**PP_3680, OLD protein-like TOPRIM domain-containing protein in Pseudomonas putida**

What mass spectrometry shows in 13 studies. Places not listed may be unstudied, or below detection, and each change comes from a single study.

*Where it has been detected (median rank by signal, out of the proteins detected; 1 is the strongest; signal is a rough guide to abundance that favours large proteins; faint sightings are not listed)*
* cultured cells  no. 880 of 2000 (12 studies, middle half 750 to 1100)

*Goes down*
* cells of engineered Pseudomonas putida KT2440 strains; evolved strain LSM1 vs parental strain JE3692, both in glucose minimal medium: 2.9× (n=4)
* cells of engineered Pseudomonas putida KT2440 strains; evolved strain LSM1 vs parental strain JE3692, both in high sugar mixture medium: 4.6× (n=4)
* genome-reduced Pseudomonas putida KT2440 SEM1.4 cells grown on acetate minimal medium; acetate-evolved clone vs parental strain, both grown in 100 mM acetate: quantified only in Parental (n=4)
* genome-reduced Pseudomonas putida KT2440 SEM1.4 cells grown on acetate minimal medium; gacA E197K and fabB L77P double mutant vs parental strain, both grown in 100 mM acetate: quantified only in Parental (n=4)